## FNBP4 – Formin binding protein 4, Sus scrofa

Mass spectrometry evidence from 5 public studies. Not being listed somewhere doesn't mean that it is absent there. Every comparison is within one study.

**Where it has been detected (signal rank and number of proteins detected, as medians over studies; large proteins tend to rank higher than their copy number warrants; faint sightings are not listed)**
pancreatic ductal organoids; no. 3700 of 8300 (1 study)
pituitary gland; no. 4400 of 6400 (1 study)
lung; no. 4300 of 6100 (1 study)
anterior pituitary cells; no. 4400 of 6400 (1 study)
pancreas; no. 4700 of 6900 (1 study)